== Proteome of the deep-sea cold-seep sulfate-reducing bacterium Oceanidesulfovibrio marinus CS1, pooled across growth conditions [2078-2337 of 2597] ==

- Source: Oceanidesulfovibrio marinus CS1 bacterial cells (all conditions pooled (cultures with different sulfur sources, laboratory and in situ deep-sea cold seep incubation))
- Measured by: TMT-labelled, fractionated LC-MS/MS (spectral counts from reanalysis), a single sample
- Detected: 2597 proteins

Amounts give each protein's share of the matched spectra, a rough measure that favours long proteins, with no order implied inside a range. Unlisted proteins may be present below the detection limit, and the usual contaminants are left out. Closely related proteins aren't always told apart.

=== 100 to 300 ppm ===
A0A6P1ZCV6 (N-acetyltransferase); atpB (V-type ATP synthase beta chain) [A0A6P1ZFP9]; dprA (DNA-protecting protein DprA) [A0ABX6ND10]; DQK91_00565 (DUF2156 domain-containing protein) [A0A6P1ZKI3]; DQK91_00620 (Prepilin-type N-terminal cleavage/methylation domain-containing protein) [A0A6P1ZL10]; DQK91_00695 (Tfp pilus assembly protein PilF) [A0A6P1ZPP2]; DQK91_02310 (MerR family transcriptional regulator) [A0A6P1ZQL0]; DQK91_02525 (D-galactarate dehydratase) [A0A6P1ZQQ0]; DQK91_03785 (Glycosyltransferase family 1 protein) [A0A6P1ZJK6]; DQK91_06270 (HIT domain-containing protein) [A0A6P1ZLS6]; DQK91_06530 (FadR family transcriptional regulator) [A0A6P1ZIC5]; DQK91_06830 (Uncharacterized protein) [A0A6P1ZIR7]; DQK91_07475 (Putative zinc-finger domain-containing protein) [A0A6P1ZKD7]; DQK91_07615 (Glycosyltransferase family 2 protein) [A0A6P1ZJT0]; DQK91_07920 (TetR family transcriptional regulator) [A0A6P1ZLB8].
DQK91_08020 (Dehydratase) [A0A6P1ZIX0]; DQK91_08235 (Dolichyl-diphosphooligosaccharide--protein glycosyltransferase) [A0A6P1ZJ06]; DQK91_09125 (Molybdopterin-dependent oxidoreductase) [A0A6P1ZGC5]; DQK91_09250 (Cysteine rich repeat-containing protein) [A0A6P1ZKI6]; DQK91_09480 (Serine/threonine-protein phosphatase) [A0A6P1ZGM3]; DQK91_09545 (Amidohydrolase) [A0A6P1ZGK0]; DQK91_09930 (Uncharacterized protein) [A0A6P1ZKA5]; DQK91_10190 (Carbamoyltransferase) [A0A6P1ZGV8]; DQK91_10890 (Transcriptional regulator) [A0A6P1ZFY7]; DQK91_12060 (DUF3089 domain-containing protein) [A0A6P1ZFI6]; DQK91_12835 (Glycosyltransferase family 1 protein) [A0A6P1ZEK1]; DQK91_13660 (Glycine zipper domain-containing protein) [A0A6P1ZDX4]; DQK91_14075 (Uncharacterized protein) [A0A6P1ZII1]; DQK91_14430 (Bacteriophage CI repressor N-terminal domain-containing protein) [A0A6P1ZEW1]; DQK91_14665 (Uncharacterized protein) [A0A6P1ZDI4].
DQK91_15090 (DUF91 domain-containing protein) [A0A6P1ZDR4]; DQK91_15700 (Hsp20/alpha crystallin family protein) [A0A6P1ZHT2]; DQK91_16980 (Transcriptional repressor) [A0A6P1ZEC3]; DQK91_17025 (Methyltransferase type 11) [A0A6P1ZCH9]; DQK91_17135 (ATP-dependent DNA ligase) [A0A6P1ZCJ7]; DQK91_17695 (HTH cro/C1-type domain-containing protein) [A0A6P1ZDQ1]; DQK91_19350 (HAMP domain-containing histidine kinase) [A0A6P1ZAV0]; DQK91_21030 (Deacylase) [A0A6P1ZA41]; DQK91_21670 (DUF1385 domain-containing protein) [A0A6P1ZB33]; E8L03_00045 (4Fe-4S ferredoxin) [A0ABX6NA03]; E8L03_00475 (histidine kinase) [A0ABX6NCF4]; E8L03_00910 (IclR family transcriptional regulator) [A0ABX6NAF1]; E8L03_01270 (Transketolase) [A0ABX6NAM0]; E8L03_01315 (CDP-glycerol--poly(Glycerophosphate) glycerophosphotransferase) [A0ABX6NAN5]; E8L03_01660 (Glycosyltransferase family 2 protein) [A0ABX6NAU4].
E8L03_01680 (CpsD/CapB family tyrosine-protein kinase) [A0ABX6NAU7]; E8L03_01760 (DUF4070 domain-containing protein) [A0ABX6NAV7]; E8L03_02005 (Cytoplasmic protein) [A0ABX6NDE2]; E8L03_03065 (N-acyl amino acid synthase FeeM catalytic core domain-containing protein) [A0ABX6NBJ9]; E8L03_05390 (Lipoprotein) [A0ABX6NCU0]; E8L03_05550 (Glycosyltransferase family 4 protein) [A0ABX6NCW8]; E8L03_06015 (DUF3179 domain-containing protein) [A0ABX6ND27]; E8L03_08350 (HAMP domain-containing histidine kinase) [A0ABX6NEA2]; E8L03_09000 (2,4-dihydroxyhept-2-ene-1,7-dioic acid aldolase) [A0ABX6NEP1]; E8L03_09910 (histidine kinase) [A0ABX6NGQ6]; E8L03_10610 (diguanylate cyclase) [A0ABX6NFI1]; E8L03_10855 (Dihydrofolate synthase/folylpolyglutamate synthase) [A0ABX6NFM5]; E8L03_11140 (Uncharacterized protein) [A0ABX6NH35]; E8L03_13005 (Glycosyltransferase family 2 protein) [A0ABX6NGR7]; E8L03_13840 (TIGR01212 family radical SAM protein) [A0ABX6NH42].
E8L03_14205 (Flagellar protein FliL) [A0ABX6NM83]; E8L03_14390 (Class I SAM-dependent methyltransferase) [A0ABX6NJ15]; E8L03_15670 (phosphoribulokinase) [A0ABX6NI04]; E8L03_15705 (Glycosyltransferase RgtA/B/C/D-like domain-containing protein) [A0ABX6NJH2]; E8L03_16345 (Uncharacterized protein) [A0ABX6NL89]; E8L03_18375 (histidine kinase) [A0ABX6NJI4]; E8L03_20020 (LamG domain-containing protein) [A0ABX6NKG2]; E8L03_20215 (Uncharacterized protein) [A0ABX6NLU4]; flgM (Negative regulator of flagellin synthesis) [A0A6P1ZHQ3]; hrcA (Heat-inducible transcription repressor HrcA) [A0A6P1ZB13]; mnmE (tRNA modification GTPase MnmE) [A0ABX6NDY9]; mraZ (Transcriptional regulator MraZ) [A0A6P1ZMY5]; mreC (Cell shape-determining protein MreC) [A0ABX6NH33]; nfo (Probable endonuclease 4) [A0ABX6NF91]; nikR (Putative nickel-responsive regulator) [A0A6P1ZKT1].
pyrF (Orotidine 5'-phosphate decarboxylase) [A0A6P1ZDC1]; rlmN (Probable dual-specificity RNA methyltransferase RlmN) [A0A6P1ZKG7]; rpsT (Small ribosomal subunit protein bS20) [A0A6P1ZMC0]; rpsU (Small ribosomal subunit protein bS21) [A0A6P1ZIG7]; uvrC (UvrABC system protein C) [A0ABX6NEL7]; xerC (Tyrosine recombinase XerC) [A0ABX6NFB1]; xseA (Exodeoxyribonuclease 7 large subunit) [A0A6P1ZFF6].

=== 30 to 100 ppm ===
coaBC (Coenzyme A biosynthesis bifunctional protein CoaBC) [A0A6P1ZKM4]; cobB (NAD-dependent protein deacylase) [A0A6P1ZI79]; cydB (Cytochrome d ubiquinol oxidase subunit II) [A0A6P1ZIE6]; dksA (RNA polymerase-binding transcription factor DksA) [A0ABX6NFQ3]; DQK91_00425 (Outer membrane protein beta-barrel domain-containing protein) [A0A6P1ZMB0]; DQK91_00925 (DUF1499 domain-containing protein) [A0A6P1ZMF7]; DQK91_01040 (Uncharacterized protein) [A0A6P1ZL82]; DQK91_01570 (Xanthine phosphoribosyltransferase) [A0A6P1ZLF6]; DQK91_01760 (Peptidoglycan-binding protein) [A0A6P1ZLM1]; DQK91_01810 (Nuclease) [A0A6P1ZL62]; DQK91_02090 (Flagellar motor protein MotB) [A0A6P1ZLT1]; DQK91_02210 (STAS domain-containing protein) [A0A6P1ZQI3]; DQK91_02575 (C4-dicarboxylate ABC transporter) [A0A6P1ZQR8]; DQK91_03090 (Uncharacterized protein) [A0A6P1ZMT1]; DQK91_03145 (Proline/glycine betaine ABC transporter permease) [A0A6P1ZMT7]; DQK91_03540 (DUF72 domain-containing protein) [A0A6P1ZLC4]; DQK91_03905 (Crp/Fnr family transcriptional regulator) [A0A6P1ZN33]; DQK91_03965 (Tetratricopeptide repeat protein) [A0A6P1ZN43]; DQK91_03995 (MotA/TolQ/ExbB proton channel domain-containing protein) [A0A6P1ZJE6]; DQK91_04130 (Uncharacterized protein) [A0A6P1ZL79]; DQK91_04865 (Leucine-binding protein domain-containing protein) [A0A6P1ZKL9]; DQK91_04870 (histidine kinase) [A0A6P1ZM15]; DQK91_04910 (ATP-binding protein) [A0A6P1ZLJ9]; DQK91_04915 (Anti-sigma factor antagonist) [A0A6P1ZL02]; DQK91_04920 (Crp/Fnr family transcriptional regulator) [A0A6P1ZJV6]; DQK91_04980 (HD-GYP domain-containing protein) [A0A6P1ZK89]; DQK91_05030 (Prephenate dehydrogenase) [A0A6P1ZPB1]; DQK91_05060 (Ammonium transporter) [A0A6P1ZNX3]; DQK91_05455 (Glycosyl transferase family 1) [A0A6P1ZLA4]; DQK91_06395 (Nitroreductase family protein) [A0A6P1ZII7].
DQK91_06495 (Uncharacterized protein) [A0A6P1ZLJ5]; DQK91_06565 (Phage holin family protein) [A0A6P1ZLX7]; DQK91_07125 (Uncharacterized protein) [A0A6P1ZMK2]; DQK91_07330 (DUF309 domain-containing protein) [A0A6P1ZM24]; DQK91_07375 (TetR/AcrR family transcriptional regulator) [A0A6P1ZKC0]; DQK91_07380 (Endonuclease) [A0A6P1ZM34]; DQK91_07565 (Cupin type-1 domain-containing protein) [A0A6P1ZKG4]; DQK91_07670 (Phosphocholine cytidylyltransferase family protein) [A0A6P1ZKK2]; DQK91_07705 (Transketolase) [A0A6P1ZH18]; DQK91_07775 (Glycosyltransferase subfamily 4-like N-terminal domain-containing protein) [A0A6P1ZKM2]; DQK91_07915 (Carbon starvation protein A) [A0A6P1ZIV6]; DQK91_08305 (VacJ family lipoprotein) [A0A6P1ZKX7]; DQK91_08415 (Uncharacterized protein) [A0A6P1ZKZ8]; DQK91_08625 (L-serine dehydratase) [A0A6P1ZLK1]; DQK91_08835 (GntR family transcriptional regulator) [A0A6P1ZLN7]; DQK91_09230 (histidine kinase) [A0A6P1ZHX1]; DQK91_09430 (DNA-binding response regulator) [A0A6P1ZGI1]; DQK91_09440 (protein acetyllysine N-acetyltransferase) [A0A6P1ZI05]; DQK91_09550 (Acyltransferase) [A0A6P1ZGK1]; DQK91_09840 (PilZ domain-containing protein) [A0A6P1ZGS2]; DQK91_09880 (HAD family phosphatase) [A0A6P1ZKU0]; DQK91_09980 (UPF0434 protein DQK91_09980) [A0A6P1ZKB4]; DQK91_10135 (Heme chaperone HemW) [A0A6P1ZJX0]; DQK91_10375 (Cupin domain-containing protein) [A0A6P1ZFU3]; DQK91_10400 (Universal stress protein) [A0A6P1ZH92]; DQK91_10725 (5'-deoxynucleotidase) [A0A6P1ZFV6]; DQK91_10840 (Phosphodiesterase) [A0A6P1ZFY0]; DQK91_11020 (STAS domain-containing protein) [A0A6P1ZJ07]; DQK91_11410 (histidine kinase) [A0A6P1ZHR3]; DQK91_11450 (4Fe-4S dicluster domain-containing protein) [A0A6P1ZG79].
DQK91_11810 (Flagellin) [A0A6P1ZFR5]; DQK91_12425 (DUF3473 domain-containing protein) [A0A6P1ZJR9]; DQK91_12525 (Amphi-Trp domain-containing protein) [A0A6P1ZEZ3]; DQK91_12810 (Permease) [A0A6P1ZIT1]; DQK91_12930 (diguanylate cyclase) [A0A6P1ZFW3]; DQK91_13080 (Class II fructose-bisphosphate aldolase) [A0A6P1ZFB1]; DQK91_13125 (Carboxypeptidase regulatory-like domain-containing protein) [A0A6P1ZHN7]; DQK91_13170 (Uncharacterized protein) [A0A6P1ZGG5]; DQK91_13235 (Uncharacterized protein) [A0A6P1ZHR1]; DQK91_13265 (Purine nucleoside phosphorylase) [A0A6P1ZF33]; DQK91_13555 (Rhodanese-like domain-containing protein) [A0A6P1ZDV7]; DQK91_13725 (Uncharacterized protein) [A0A6P1ZGT9]; DQK91_13910 (Conjugal transfer protein TraB) [A0A6P1ZFE7]; DQK91_14410 (DMSO reductase) [A0A6P1ZE20]; DQK91_14655 (HesA/MoeB/ThiF family protein) [A0A6P1ZEZ7]; DQK91_14700 (Motility protein) [A0A6P1ZEW8]; DQK91_14765 (Membrane-bound lysozyme-inhibitor of c-type lysozyme) [A0A6P1ZE25]; DQK91_16125 (Uncharacterized protein) [A0A6P1ZEM2]; DQK91_16230 (Multidrug transporter CflA) [A0A6P1ZCU9]; DQK91_16300 (Polysaccharide deacetylase family protein) [A0A6P1ZD07]; DQK91_16905 (FadR family transcriptional regulator) [A0A6P1ZCH4]; DQK91_17070 (F-type H+-transporting ATPase subunit gamma) [A0A6P1ZCM6]; DQK91_17405 (DsrE family protein) [A0A6P1ZGF1]; DQK91_17465 (Transcriptional repressor) [A0A6P1ZGG3]; DQK91_17550 (asparagine synthase (glutamine-hydrolyzing)) [A0A6P1ZE05]; DQK91_18370 (Flavodoxin family protein) [A0A6P1ZCN4]; DQK91_18410 (Phosphohydrolase) [A0A6P1ZE16]; DQK91_18555 (Efflux RND transporter periplasmic adaptor subunit) [A0A6P1ZBM2]; DQK91_19255 (Uncharacterized protein) [A0A6P1ZF49]; DQK91_19510 (Isomerase) [A0A6P1ZBT9].
DQK91_19625 (4Fe-4S dicluster domain-containing protein) [A0A6P1ZB29]; DQK91_19630 (PDZ domain-containing protein) [A0A6P1ZAZ1]; DQK91_19685 (SRP54-type proteins GTP-binding domain-containing protein) [A0A6P1ZB55]; DQK91_19700 (Flagellar protein FliL) [A0A6P1ZBS6]; DQK91_20060 (Serine/threonine protein phosphatase) [A0A6P1ZAG4]; DQK91_20100 (Aminoglycoside phosphotransferase family protein) [A0A6P1ZBU9]; DQK91_20190 (Molybdopterin-binding oxidoreductase) [A0A6P1ZAR2]; DQK91_20365 (TetR/AcrR family transcriptional regulator) [A0A6P1ZBQ3]; DQK91_20980 (Type I restriction endonuclease subunit R) [A0A6P1ZBI7]; DQK91_21315 (Kinase inhibitor) [A0A6P1Z9Y5]; DQK91_21370 (Uncharacterized protein) [A0A6P1ZBY9]; DQK91_21630 (Fumarate hydratase) [A0A6M4X9S3]; DQK91_21760 (Aldo/keto reductase) [A0A6P1ZE48]; E8L03_00020 (histidine kinase) [A0ABX6N9W6]; E8L03_00165 (FAD-binding protein) [A0ABX6NB15]; E8L03_00540 (Branched-chain-amino-acid aminotransferase) [A0ABX6NBF1]; E8L03_00645 (DNA-binding transcriptional regulator) [A0ABX6NA97]; E8L03_00680 (SprA-related family protein) [A0ABX6NNK6]; E8L03_00790 (DUF4124 domain-containing protein) [A0ABX6NBC9]; E8L03_00885 (Glycine reductase) [A0ABX6NAE7]; E8L03_01060 (4Fe-4S dicluster domain-containing protein) [A0ABX6NAI5]; E8L03_01250 (Class I SAM-dependent methyltransferase) [A0ABX6NDH1]; E8L03_01525 (Transcriptional regulator) [A0ABX6NAR7]; E8L03_01920 (Tetratricopeptide repeat-containing protein) [A0ABX6NBN5]; E8L03_02120 (Uncharacterized protein) [A0ABX6NDX4]; E8L03_02525 (Long-chain fatty acid--CoA ligase) [A0ABX6NCS5]; E8L03_02980 (Glycosyltransferase family 4 protein) [A0ABX6NBI4]; E8L03_03030 (AAA family ATPase) [A0ABX6NDT9]; E8L03_03105 (SDR family oxidoreductase) [A0ABX6NCK9]; E8L03_03190 (Extracellular solute-binding protein) [A0ABX6NDW9].
E8L03_03380 (Recombinase family protein) [A0ABX6NBQ8]; E8L03_03975 (tRNA-binding protein) [A0ABX6NC06]; E8L03_04075 (Ig-like domain-containing protein) [A0ABX6NC27]; E8L03_04535 (tRNA nucleotidyltransferase) [A0ABX6NCB1]; E8L03_04710 (Sugar O-acetyltransferase) [A0ABX6NCE3]; E8L03_05190 (ABC transporter ATP-binding protein) [A0ABX6NCN6]; E8L03_06000 (Uncharacterized protein) [A0ABX6ND28]; E8L03_06100 (Alkaline phosphatase) [A0ABX6ND43]; E8L03_06125 (DNA mismatch repair protein MutS) [A0ABX6NDX3]; E8L03_07165 (Replication initiator protein A) [A0ABX6NDR0]; E8L03_08595 (DUF488 domain-containing protein) [A0ABX6NEE9]; E8L03_08750 (RNA polymerase sigma factor) [A0ABX6NEJ9]; E8L03_10540 (Uncharacterized protein) [A0ABX6NI20]; E8L03_10620 (Radical SAM protein) [A0ABX6NI38]; E8L03_10665 (SagB/ThcOx family dehydrogenase) [A0ABX6NFL2]; E8L03_11000 (Glycosyltransferase) [A0ABX6NFN1]; E8L03_11365 (Site-specific integrase) [A0ABX6NII1]; E8L03_11930 (phosphoglycerate mutase (2,3-diphosphoglycerate-dependent)) [A0ABX6NG47]; E8L03_12075 (2-hydroxyacyl-CoA dehydratase) [A0ABX6NHC8]; E8L03_12355 (Uncharacterized protein) [A0ABX6NGB9]; E8L03_12425 (Uncharacterized protein) [A0ABX6NGD2]; E8L03_13295 (VOC family protein) [A0ABX6NJM4]; E8L03_13885 (TlyA family RNA methyltransferase) [A0ABX6NIH5]; E8L03_14735 (Vitamin K epoxide reductase family protein) [A0ABX6NK79]; E8L03_15255 (DUF2339 domain-containing protein) [A0ABX6NHT6]; E8L03_15335 (Nucleoside deaminase) [A0ABX6NNU7]; E8L03_16085 (Ligand-binding SRPBCC domain-containing protein) [A0ABX6NL53]; E8L03_16810 (DUF1311 domain-containing protein) [A0ABX6NJU2]; E8L03_16905 (Mechanosensitive ion channel family protein) [A0ABX6NIT8]; E8L03_17330 (4Fe-4S binding protein) [A0ABX6NJ06].
E8L03_17930 (Uncharacterized protein) [A0ABX6NMZ1]; E8L03_18060 (HD domain-containing protein) [A0ABX6NKQ6]; E8L03_18070 (Phytase-like domain-containing protein) [A0ABX6NKG5]; E8L03_18425 (DNA ligase (ATP)) [A0ABX6NJE2]; E8L03_18515 (MarR family transcriptional regulator) [A0ABX6NJE0]; E8L03_18770 (CoB--CoM heterodisulfide reductase) [A0ABX6NJI8]; E8L03_18990 (Flagellar brake protein) [A0ABX6NMG0]; E8L03_19000 (Flavodoxin family protein) [A0ABX6NME1]; E8L03_19840 (Pentapeptide repeat-containing protein) [A0ABX6NK36]; E8L03_20060 (Tetratricopeptide repeat protein) [A0ABX6NMX9]; E8L03_20205 (Undecaprenyl-phosphate glucose phosphotransferase) [A0ABX6NKF9]; E8L03_20435 (Agmatine deiminase family protein) [A0ABX6NKN5]; flgF (Flagellar basal-body rod protein FlgF) [A0A6P1ZHR2]; fliW (Flagellar assembly factor FliW) [A0A6P1ZGM0]; hisI (Phosphoribosyl-AMP cyclohydrolase) [A0A6P1ZJB6]; ispDF (Bifunctional enzyme IspD/IspF) [A0A6P1ZMC4]; mazG (Nucleoside triphosphate pyrophosphohydrolase) [A0ABX6NDI4]; mltG (Endolytic murein transglycosylase) [A0ABX6NL25]; modB (Molybdenum transport system permease) [A0A6P1ZJ66]; obg (GTPase Obg) [A0A6P1ZH00]; radC (DNA repair protein RadC) [A0A6P1ZHC8]; recJ (Single-stranded-DNA-specific exonuclease RecJ) [A0A6P1ZB21]; rimP (Ribosome maturation factor RimP) [A0ABX6NIY6]; rplR (Large ribosomal subunit protein uL18) [A0A6P1ZEI4]; rpsP (Small ribosomal subunit protein bS16) [A0A6P1ZKR2]; ruvA (Holliday junction branch migration complex subunit RuvA) [A0ABX6NKR4]; trpD (Anthranilate phosphoribosyltransferase) [A0A6P1ZL23]; xsc (Sulfoacetaldehyde acetyltransferase) [A0A6P1ZP05].